**Oryza sativa Os02g0631000 protein (Os02g0631000) [B9F177]**

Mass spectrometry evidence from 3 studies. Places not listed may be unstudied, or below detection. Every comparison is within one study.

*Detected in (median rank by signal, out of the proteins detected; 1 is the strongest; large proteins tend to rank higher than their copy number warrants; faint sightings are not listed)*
  leaf: #3400 of 7700 (2 studies)
  seed: #3100 of 6000 (1 study)

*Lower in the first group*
  leaves of two-week-old hydroponically grown rice plants; 150 mM NaCl (12 h) vs untreated: 2.5× (n=3)

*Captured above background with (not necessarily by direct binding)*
  pull-downs from native extracts of 2-week-old rice seedlings; pull-down from GPX1-overexpressing line vs wild type: 6.4× (n=3)